== Apis mellifera Carboxypeptidase (410451) [A0A7M7M5C7] ==

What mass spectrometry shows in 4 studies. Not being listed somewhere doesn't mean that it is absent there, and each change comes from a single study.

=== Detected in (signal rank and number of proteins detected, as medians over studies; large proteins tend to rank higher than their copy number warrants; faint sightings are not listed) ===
• venom | rank 26 of 260 (2 studies, 26 to 27)
• sperm | rank 360 of 3400 (1 study)
• whole body | rank 490 of 1700 (1 study)